**Homo sapiens NADH dehydrogenase [ubiquinone] iron-sulfur protein 4, mitochondrial (NDUFS4) [O43181] (entries 1 to 271 of 815)**

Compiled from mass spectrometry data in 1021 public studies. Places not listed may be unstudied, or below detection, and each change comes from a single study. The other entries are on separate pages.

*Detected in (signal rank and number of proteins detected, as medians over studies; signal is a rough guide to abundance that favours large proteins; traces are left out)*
• type 1 skeletal muscle fibers | #110 of 1900 (1 study)
• type 2 skeletal muscle fibers | #130 of 1900 (1 study)
• soleus muscle | #250 of 4700 (2 studies, 240 to 260)
• right ventricle myocardium | #190 of 2600 (1 study)
• interventricular septum | #300 of 5400 (1 study)
• left ventricle | #300 of 5000 (5 studies, 160 to 440)
• right atrial appendage | #280 of 3900 (1 study)
• sensorimotor cortex | #290 of 3200 (1 study)
• myocardium | #290 of 2800 (1 study)
• heart left ventricle | #310 of 3100 (5 studies, 200 to 350)
• heart | #300 of 2400 (6 studies, 240 to 560)
• middle temporal gyrus | #360 of 3200 (1 study)
• differentiated neural progenitor cells | #490 of 5900 (1 study)
• cerebral cortex | #500 of 5500 (5 studies, 230 to 830)
• skeletal muscle fibers | #330 of 2200 (7 studies, 150 to 450)
• chorionic villus | #190 of 680 (1 study)
• muscle-tendon tissue | #400 of 3000 (1 study)
• pheochromocytoma cells | #460 of 3600 (1 study)
• skeletal muscle | #370 of 2100 (16 studies, middle half 330 to 500)
• substantia nigra | #620 of 4800 (3 studies, 600 to 1100)
• bile duct | #600 of 4600 (1 study)
• left atrium | #650 of 5300 (1 study)
• jejunal enterocytes | #720 of 6200 (1 study)
• AMO-1 cells | #680 of 5300 (1 study)
• tonsil | #670 of 5000 (1 study)
• motor cortex | #530 of 3000 (1 study)
• dentate gyrus | #700 of 4900 (1 study)
• right atrium | #750 of 5200 (2 studies, 620 to 880)
• neurons | #800 of 5800 (1 study)
• intestine | #510 of 2200 (1 study)
• frontal cortex | #670 of 3700 (5 studies, 320 to 1300)
• cardiac microtissue | #670 of 3300 (1 study)
• double-positive cells | #900 of 5800 (1 study)
• foreskin fibroblasts | #1000 of 7200 (1 study)
• metastatic pancreatic ductal adenocarcinoma tumor | #1000 of 7000 (1 study)
• Merkel cell carcinoma xenograft tumor (Homo sapiens with Mus musculus) | #1300 of 11000 (1 study)
• mobilized peripheral blood CD34+ cells | #1200 of 8300 (1 study)
• colon goblet cells | #1100 of 6800 (1 study)
• hippocampus | #850 of 4100 (3 studies, 270 to 1400)
• CuFi-5 cells | #830 of 3700 (1 study)
• parietal cortex | #840 of 3700 (1 study)
• prefrontal cortex | #990 of 5000 (2 studies, 520 to 1500)
• kidney | #730 of 2700 (8 studies, middle half 650 to 1200)
• primary hepatocytes | #990 of 4900 (3 studies, 940 to 1200)
• esophageal epithelium | #720 of 2500 (1 study)
• leukemic stem/progenitor cells | #1300 of 7800 (1 study)
• KCNR cells | #1400 of 8700 (1 study)
• cerebellum | #870 of 3500 (4 studies, 310 to 1200)
• left ventricle myocardium | #780 of 2700 (2 studies, 250 to 1300)
• thoracic aorta | #1200 of 6800 (1 study)
• occipital cortex | #960 of 3800 (1 study)
• iPSC-derived dopaminergic neurons | #1500 of 8800 (1 study)
• cerebellar cortex | #610 of 1500 (1 study)
• RPMI-8226 cells | #1200 of 6200 (2 studies, 1000 to 1500)
• iPSC-derived cardiomyocytes | #1300 of 6100 (6 studies, 320 to 2200)
• OMM2.5 cells | #940 of 3400 (1 study)
• OV231 cells | #1400 of 7200 (1 study)
• NUGC-4 cells | #790 of 2300 (1 study)
• occipital artery | #1100 of 4200 (1 study)
• LP-1 cells | #1500 of 8100 (1 study)
• kidney cortex | #1200 of 4600 (2 studies, 760 to 1600)
• KYSE-270 cells | #1600 of 8300 (1 study)
• left atrial appendage | #810 of 2200 (1 study)
• colorectal cancer organoids | #1400 of 6200 (3 studies, 1100 to 2200)
• neural progenitor cells | #1500 of 7300 (3 studies, 1200 to 2800)
• N/TERT-1 keratinocytes | #1400 of 6900 (1 study)
• dorsolateral prefrontal cortex | #930 of 2800 (1 study)
• premotor cortex | #1100 of 3700 (1 study)
• craniopharyngioma | #1300 of 5300 (1 study)
• sperm | #1300 of 5000 (5 studies, 1000 to 2800)
• A549-ACE2 cells (Homo sapiens with Severe acute respiratory syndrome-related coronavirus) | #1400 of 5700 (1 study)
• temporal cortex | #1300 of 4800 (2 studies, 980 to 1500)
• glioblastoma tumor | #1000 of 3100 (1 study)
• transplanted colon organoids | #1300 of 4700 (1 study)
• endothelial colony forming cells | #1700 of 8300 (1 study)
• CD4+ T cells | #1600 of 7700 (2 studies, 1500 to 1700)
• BeWo b30 cells | #1200 of 4000 (1 study)
• retina | #1200 of 4100 (2 studies, 1100 to 1300)
• NT2 cells | #1500 of 6100 (2 studies, 880 to 2100)
• vertebra | #1400 of 5700 (1 study)
• iPSC-derived neurons | #1500 of 6800 (6 studies, 950 to 2400)
• pelvis | #1400 of 5400 (1 study)
• embryoid bodies | #1600 of 7200 (1 study)
• lung microvascular endothelial cells | #1300 of 4600 (1 study)
• prostate cancer organoids | #1600 of 7100 (1 study)
• temporal artery | #1200 of 4200 (1 study)
• lung tumor | #1600 of 6800 (2 studies, 1300 to 1900)
• head and neck squamous cell carcinoma tumor | #1900 of 9200 (1 study)
• Purkinje cells | #1100 of 3400 (1 study)
• MAST109 cells | #1800 of 8700 (1 study)
• intracellular in epithelial cells (Pseudomonas aeruginosa with Homo sapiens) | #1300 of 4200 (1 study)
• skull | #1400 of 5100 (1 study)
• hepatocytes | #1200 of 3500 (7 studies, 770 to 1500)
• intermediate monocytes | #1300 of 4100 (1 study)
• temporal lobe | #1200 of 3800 (1 study)
• NCI-H660 cells | #1900 of 9500 (1 study)
• WM239A cells | #1700 of 7200 (1 study)
• kidney organoids | #1200 of 3800 (2 studies, 840 to 1700)
• jejunal mucosa | #1600 of 6400 (1 study)
• VCaP cells | #1600 of 6300 (2 studies, 1500 to 1700)
• lung adenocarcinoma cells | #1700 of 7100 (2 studies)
• melanoma tumor | #1100 of 2700 (1 study)
• brain | #1400 of 4900 (4 studies, 700 to 1800)
• bone marrow reticulocytes | #860 of 1700 (1 study)
• OPM-2 cells | #1900 of 8100 (1 study)
• H1944 cells | #1100 of 2700 (1 study)
• MOLM-13 cells | #1800 of 7600 (2 studies, 1400 to 2200)
• iPSC-derived endothelial cells | #1700 of 6700 (1 study)
• HCC1937 cells | #1300 of 4100 (1 study)
• BT12 cells | #1000 of 2400 (1 study)
• T-REx-293 cells | #1800 of 7100 (2 studies, 1100 to 2500)
• Mast97 cells | #2000 of 8700 (1 study)
• pancreatic tumor | #1900 of 8200 (2 studies, 1900 to 2000)
• SGBS preadipocytes | #1100 of 2600 (1 study)
• ileum | #1300 of 3500 (1 study)
• MCF10A cells | #1700 of 6300 (7 studies, 810 to 3600)
• alveolar type 2 epithelial cells | #1100 of 2600 (1 study)
• BT40 cells | #1500 of 4600 (1 study)
• iPSC-derived cardiomyocyte differentiation culture | #1500 of 4400 (1 study)
• Huh7 cells | #1900 of 7200 (11 studies, middle half 1400 to 2800)
• H1299 cells | #1900 of 7500 (2 studies, 1400 to 2500)
• cardiac organoids | #1600 of 5200 (2 studies, 1200 to 2000)
• mammary xenograft tumor (Homo sapiens with Mus musculus) | #2000 of 8100 (1 study)
• embryonic stem cells | #1900 of 7200 (5 studies, 1200 to 4200)
• SK-N-SH cells (Homo sapiens with Japanese encephalitis virus) | #1300 of 3200 (1 study)
• low-grade serous ovarian carcinoma cell lines | #1700 of 5500 (1 study)
• cytotrophoblast progenitor cells | #1200 of 2900 (1 study)
• olfactory bulb | #1200 of 2700 (1 study)
• AML cells | #1700 of 5800 (4 studies, 540 to 2100)
• kidney tubulointerstitium | #1900 of 6800 (1 study)
• LX-2 cells | #1900 of 7300 (2 studies, 1800 to 2100)
• chorionic villi | #890 of 1500 (1 study)
• ovary | #1400 of 3600 (2 studies, 1200 to 1600)
• pancreatic β-like cell spheroids | #1100 of 2400 (1 study)
• Calu-3 cells | #2000 of 7400 (2 studies, 1500 to 2500)
• microglia | #2000 of 7200 (1 study)
• SeAx cells | #1400 of 3500 (1 study)
• memory T cells | #1700 of 5500 (1 study)
• KMS-34 cells | #1600 of 4700 (1 study)
• SK-N-BE(2)-C cells | #1600 of 4700 (1 study)
• HepG2 cells | #1800 of 6200 (19 studies, middle half 1500 to 2000)
• amygdala | #960 of 1700 (1 study)
• intestinal organoid monolayers (Homo sapiens with microbial community) | #1800 of 6300 (1 study)
• BE(2)-C cells | #2000 of 7400 (1 study)
• skin-derived mast cells | #1500 of 4100 (1 study)
• testis | #1800 of 5700 (1 study)
• A549-ACE2 cells | #1800 of 5700 (3 studies, 1500 to 3200)
• SaOS-2 cells | #1700 of 5400 (2 studies, 740 to 2700)
• OVCAR-3 cells | #2000 of 7300 (3 studies, 1200 to 2100)
• A549 cells | #1900 of 6300 (27 studies, middle half 1600 to 2600)
• high-grade glioma | #1600 of 4600 (1 study)
• colon | #1600 of 4300 (6 studies, 800 to 2700)
• LNCaP cells | #1900 of 6000 (7 studies, 440 to 3100)
• iPSC-derived midbrain dopaminergic neurons | #2000 of 6800 (2 studies, 1800 to 2200)
• hematopoietic stem cells | #1400 of 3500 (1 study)
• cardiac fibroblasts | #1500 of 3900 (1 study)
• HLE-B3 cells | #1600 of 4600 (1 study)
• pancreatic neuroendocrine neoplasm | #2000 of 7000 (1 study)
• SK-N-SH cells (Homo sapiens with West Nile virus) | #1400 of 3200 (1 study)
• frontal lobe | #1300 of 3000 (1 study)
• granulosa cells | #1500 of 4000 (2 studies, 730 to 2400)
• glioblastoma primary cells | #1400 of 3200 (1 study)
• limbal epithelial stem cells | #1600 of 4100 (1 study)
• LS180 cells | #2600 of 11000 (1 study)
• KM12L4a cells | #1800 of 5600 (1 study)
• BT-474 cells | #2100 of 7300 (2 studies)
• MEL202 R625G-DEG cells | #2200 of 7900 (1 study)
• imBMEP-A cells | #1500 of 3500 (1 study)
• skin | #1800 of 5200 (3 studies, 1700 to 2200)
• kidney endothelial cells | #2300 of 8500 (1 study)
• SK-N-SH cells | #1400 of 3300 (1 study)
• skin fibroblasts | #1700 of 4400 (7 studies, 1500 to 2600)
• HK-2 cells | #1700 of 4600 (2 studies, 1300 to 2100)
• epidermis | #1300 of 2600 (1 study)
• MO3.13 cells | #1400 of 3100 (1 study)
• A549-ACE2 cells (Homo sapiens with Severe acute respiratory syndrome coronavirus 2) | #1900 of 5700 (3 studies, 1100 to 3100)
• hippocampal graft (Homo sapiens with Mus musculus) | #2200 of 7600 (1 study)
• hepatocyte spheroids | #1400 of 3200 (3 studies, 1300 to 1800)
• U-87 MG cells | #2200 of 7400 (3 studies, 1900 to 2600)
• giant cell tumor of bone cells | #2100 of 7000 (1 study)
• HepaRG cells | #1200 of 2200 (2 studies, 1100 to 1300)
• ovarian tumor | #2200 of 7300 (3 studies, 1800 to 2700)
• C3A cells | #1500 of 3400 (1 study)
• BLM cells | #2300 of 7700 (1 study)
• colon organoids | #1900 of 5400 (2 studies, 1600 to 2200)
• dermal lymphatic endothelial cells | #1800 of 4600 (1 study)
• telencephalic organoids | #2000 of 5900 (1 study)
• cholangiocytes | #2200 of 7500 (1 study)
• pancreatic cancer cells | #2000 of 6300 (3 studies, 2000 to 2900)
• anterior lens capsule | #1900 of 5500 (1 study)
• iPSC-derived astrocytes | #2100 of 6800 (4 studies, 1600 to 3000)
• Flp-In T-REx 293 cells | #2400 of 8300 (1 study)
• colon mucosa | #1600 of 3700 (4 studies, 1200 to 1800)
• pancreatic duct-like organoids | #1900 of 5200 (2 studies, 1800 to 2000)
• JJN-3 cells | #2400 of 8400 (1 study)
• MCF7 cells | #2000 of 5900 (21 studies, middle half 1600 to 2500)
• enteroids | #2100 of 6300 (1 study)
• HGEK-16 gingival keratinocytes (Homo sapiens with Aggregatibacter aphrophilus) | #1500 of 3300 (1 study)
• HGEK-16 gingival keratinocytes | #1500 of 3100 (1 study)
• HUVEC | #2100 of 6500 (5 studies, 1200 to 2800)
• SW620 cells | #2200 of 6800 (3 studies, 2100 to 3200)
• chronic lymphocytic leukemia cells | #1700 of 4000 (2 studies)
• breast cell lines | #1300 of 2300 (1 study)
• H460 cells | #1800 of 4800 (2 studies, 1200 to 2500)
• MDA-MB-436 cells | #1100 of 1600 (1 study)
• A549 cells (Homo sapiens with Severe acute respiratory syndrome coronavirus 2) | #1700 of 4100 (4 studies, 1300 to 2700)
• Ramos cells | #2200 of 6600 (3 studies, 2100 to 2600)
• HFF-1 cells | #1900 of 5400 (3 studies, 1700 to 2700)
• liver | #1800 of 4800 (18 studies, middle half 1400 to 2100)
• aortic smooth muscle cells | #1900 of 5300 (1 study)
• H1975 cells | #1500 of 3000 (1 study)
• mitral valve | #1500 of 3000 (1 study)
• TT cells | #2400 of 8100 (1 study)
• PeTa cells | #1600 of 3700 (1 study)
• HPNE cells | #1900 of 4900 (1 study)
• IMR-90 cells | #2300 of 7500 (1 study)
• stem cell-derived cardiomyocyte aggregates | #1700 of 4000 (1 study)
• KGN cells | #1700 of 4100 (3 studies, 1400 to 2200)
• retinal pigment epithelium | #2300 of 7100 (1 study)
• liver metastasis | #2300 of 7000 (1 study)
• AML blasts | #2100 of 5800 (2 studies, 1200 to 2900)
• pancreas | #1600 of 3600 (6 studies, 820 to 1900)
• lung | #2100 of 5800 (5 studies, 1200 to 3500)
• brown adipocytes | #1500 of 3100 (1 study)
• HEK293 Flp-In cells | #2500 of 8400 (1 study)
• exocrine pancreas | #2100 of 5800 (2 studies, 1900 to 2200)
• iPSC-derived neural cells | #2500 of 8300 (1 study)
• liver endothelial cells | #2500 of 8400 (1 study)
• brain endothelial cells | #2500 of 8500 (1 study)
• nasal epithelium ALI culture | #1800 of 4300 (1 study)
• colorectal tumor | #1800 of 4000 (3 studies, 1500 to 2300)
• HEK293 cells | #2300 of 6900 (35 studies, middle half 1800 to 3000)
• Ewing sarcoma xenograft tumors (Homo sapiens with Mus musculus) | #2100 of 5600 (1 study)
• B cells | #1800 of 4400 (2 studies, 1400 to 2300)
• lung endothelial cells | #2600 of 8500 (1 study)
• dermal fibroblasts | #2100 of 5700 (8 studies, middle half 1600 to 2500)
• MV4-11 cells | #2200 of 6000 (5 studies, 1900 to 3000)
• VL-17A cells | #2200 of 6100 (1 study)
• prostate cancer cells | #2600 of 8400 (2 studies, 2400 to 2700)
• OCI-AML3 cells | #2000 of 5200 (2 studies, 1900 to 2100)
• HGEK-16 gingival keratinocytes (Homo sapiens with Aggregatibacter actinomycetemcomitans) | #1600 of 3300 (1 study)
• nasal epithelium ALI culture (Homo sapiens with Severe acute respiratory syndrome coronavirus 2) | #1800 of 4300 (1 study)
• 293T cells | #2400 of 7600 (1 study)
• gastric cancer cell lines | #2400 of 7500 (1 study)
• HCT116 cells | #2200 of 6000 (25 studies, middle half 1900 to 2700)
• CD4+ CAR-T cells | #2000 of 5100 (1 study)
• MOLT-4 cells | #2100 of 5600 (2 studies, 2100 to 2200)
• 293T cells (Homo sapiens with Severe acute respiratory syndrome coronavirus 2) | #2500 of 7600 (1 study)
• colorectal adenoma | #2100 of 5200 (2 studies, 1600 to 2500)
• A375 cells | #2200 of 6000 (11 studies, middle half 1900 to 2600)
• naive T cells | #2100 of 5400 (1 study)
• SK-N-BE(2) cells | #2100 of 5600 (1 study)
• iPSC-derived macrophages | #2100 of 5300 (3 studies, 970 to 2200)
• JHOC-5 cells | #2400 of 6900 (2 studies, 2200 to 2500)
• HCA2 fibroblasts | #1300 of 2000 (1 study)
• iPSC-derived cardiac cells | #2400 of 6800 (1 study)
• subcutaneous adipose tissue | #2000 of 4800 (2 studies, 1700 to 2300)
• peripheral blood mononuclear cells | #2200 of 5900 (5 studies, 1300 to 3000)
• HGEK-16 gingival keratinocytes (Homo sapiens with Aggregatibacter aphrophilus with Aggregatibacter actinomycetemcomitans) | #1700 of 3300 (1 study)
• fibroblasts | #2400 of 7000 (4 studies, 1500 to 4500)
• A431 cells | #2600 of 8000 (2 studies, 2400 to 2800)
• adipose-derived stem cells | #1600 of 3100 (1 study)
• T cells | #1800 of 4000 (5 studies, 1200 to 2600)
• cultured adipocytes | #2200 of 6000 (1 study)
• platelets | #1800 of 3800 (2 studies, 1500 to 2100)
• Huh7 xenograft tumor (Homo sapiens with Mus musculus) | #1900 of 4400 (1 study)
• RPE1 cells | #1800 of 3800 (4 studies, 1500 to 1900)
• synovial fibroblasts | #1900 of 4100 (2 studies, 950 to 2800)
• NB1 cells | #2700 of 8300 (2 studies, 2200 to 3100)
• A2780 cells | #2500 of 7300 (3 studies, 2000 to 3100)
• cerebral organoids | #2400 of 6800 (5 studies, 2100 to 4700)